Title: Peak1 Inactive tyrosine-protein kinase PEAK1 in Rattus norvegicus

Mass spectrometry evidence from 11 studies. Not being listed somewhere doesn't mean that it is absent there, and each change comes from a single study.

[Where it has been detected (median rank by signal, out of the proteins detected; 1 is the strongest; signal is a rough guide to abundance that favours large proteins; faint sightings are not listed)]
- bone marrow mesenchymal stromal cells [#2000 of 7300 (1 study)]
- frontal cortex [#3200 of 6700 (1 study)]
- cardiomyocytes [#2500 of 4000 (1 study)]
- Sertoli cells [#2800 of 4400 (1 study)]
- hippocampus [#3900 of 8000 (3 studies, 3800 to 4200)]
- NR8383 cells [#4000 of 6000 (1 study)]
- heart [#4700 of 6700 (1 study)]

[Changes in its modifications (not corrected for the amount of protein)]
- S281 phosphorylation (D4A563): differentiated rat L6 myotubes; DNP vs untreated: 1.8x lower (n=4)
- S281 phosphorylation (D4A563): differentiated rat L6 myotubes; thapsigargin vs untreated: 2.6x higher (n=4)
- S639 phosphorylation (D4A563): differentiated rat L6 myotubes; DNP vs untreated: 4.2x lower (n=4)
- S639 phosphorylation (D4A563): differentiated rat L6 myotubes; aripiprazole vs untreated: 1.9x lower (n=4)
- S639 phosphorylation (D4A563): differentiated rat L6 myotubes; hyperosmotic stress vs untreated: 3.7x lower (n=3)
- S644 phosphorylation (D4A563): kidney of Wistar rats; cyclosporine A (3 days) vs saline vehicle: 2.5x higher (n=4)
- S644 phosphorylation (D4A563): differentiated rat L6 myotubes; DNP vs untreated: 4.3x lower (n=4)
- S644 phosphorylation (D4A563): differentiated rat L6 myotubes; aripiprazole vs untreated: 2x lower (n=4)
- S644 phosphorylation (D4A563): differentiated rat L6 myotubes; hyperosmotic stress vs untreated: 3.7x lower (n=3)
- S820 phosphorylation (D4A563): differentiated rat L6 myotubes; aripiprazole vs untreated: 2.9x lower (n=4)
- S820 phosphorylation (D4A563): differentiated rat L6 myotubes; thapsigargin vs untreated: 2.2x higher (n=4)
- S822 phosphorylation (D4A563): differentiated rat L6 myotubes; DNP vs untreated: 5.3x lower (n=4)
- S823 phosphorylation (D4A563): differentiated rat L6 myotubes; DNP vs untreated: 2.7x lower (n=4)
- S998 phosphorylation (D4A563): differentiated rat L6 myotubes; thapsigargin vs untreated: 2.5x higher (n=4)
- T279 phosphorylation (D4A563): differentiated rat L6 myotubes; DNP vs untreated: 3x lower (n=4)
- T279 phosphorylation (D4A563): differentiated rat L6 myotubes; aripiprazole vs untreated: 1.8x lower (n=4)
- T279 phosphorylation (D4A563): differentiated rat L6 myotubes; thapsigargin vs untreated: 2.6x higher (n=4)